Polar metabolites in Haemophilus influenzae Rd KW20 cells measured by GC-MS

Haemophilus influenzae Rd KW20 is an unencapsulated laboratory strain and the first free-living organism to have its genome sequenced. Here, cells grown in Haemophilus Test Medium broth were pelleted by centrifugation. Small polar metabolites were then identified by gas chromatography–mass spectrometry after chemical derivatization. The cultures came from several independently propagated populations of the same strain.

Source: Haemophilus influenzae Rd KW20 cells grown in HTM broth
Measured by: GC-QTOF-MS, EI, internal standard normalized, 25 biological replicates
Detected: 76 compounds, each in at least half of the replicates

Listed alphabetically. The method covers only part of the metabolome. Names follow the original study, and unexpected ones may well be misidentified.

compound	detected_in
2,3-Dihydroxyisovaleric acid	25/25
2,6-Diaminopimelic acid	25/25
2-Oxoglutaric acid	23/25
2-Oxoisocaproic acid	24/25
3-Methyl-2-oxovaleric acid	21/25
3-Phosphoglyceric acid	25/25
Adenine	24/25
Adenosine	25/25
Alanine	25/25
Alanyl-alanine	25/25
Allothreonine	25/25
Aspartic acid	25/25
Cadaverine	25/25
Cyclo(Leu-Pro)	25/25
Cysteine	14/25
Cytosine	24/25
Ethanolamine	25/25
Fructose	17/25
Fumaric acid	25/25
GABA	25/25
Gluconic acid	25/25
Glucose	25/25
Glucose 6-phosphate	25/25
Glutamic acid	25/25
Glyceric acid	24/25
Glycerol 1-phosphate	25/25
Glycerol 2-phosphate	25/25
Glycine	25/25
Guanine	24/25
Heptanoic acid	22/25
Homoserine	25/25
Hydroxyphenylpyruvic acid	23/25
Isoleucine	25/25
Lactic acid	17/25
Leucine	25/25
Lysine	25/25
Malic acid	25/25
Maltose	24/25
Mannose	25/25
Mannose 6-phosphate	18/25
Methionine	25/25
Methionine sulfoxide	23/25
Methyl phosphate	25/25
MG 18:0	25/25
myo-Inositol	24/25
N-Acetylornithine	25/25
N-Methylalanine	25/25
Nicotinamide	25/25
Ornithine	24/25
Pantothenic acid	25/25
Phenylalanine	25/25
Phosphate	25/25
Phosphoenolpyruvic acid	25/25
Proline	25/25
Pseudouridine	24/25
Putrescine	25/25
Pyridoxine	25/25
Pyroglutamic acid	25/25
Pyruvic acid	19/25
Ribitol	25/25
Ribose	25/25
Sorbitol	24/25
Succinic acid	25/25
Sucrose	20/25
Sulfate	25/25
Threonic acid	25/25
Threonine	25/25
Thymine	25/25
Trehalose	25/25
Tryptophan	24/25
Tyrosine	25/25
Uracil	25/25
Urea	25/25
Uridine	25/25
Valine	25/25
Xylitol	25/25

The list covers many amino acids, glycolytic and TCA-cycle intermediates such as 3-phosphoglyceric acid, phosphoenolpyruvic acid, 2-oxoglutaric acid and succinic acid, and nucleobases. It also includes the peptidoglycan building block 2,6-diaminopimelic acid, the polyamines putrescine and cadaverine, and the cyclic dipeptide cyclo(Leu-Pro). Sugars and polyols such as sucrose, maltose, sorbitol and xylitol may partly come from the complex growth medium rather than from bacterial metabolism. The 25 replicates are repeat samples from only five independently propagated populations, so they are not 25 independent cultures.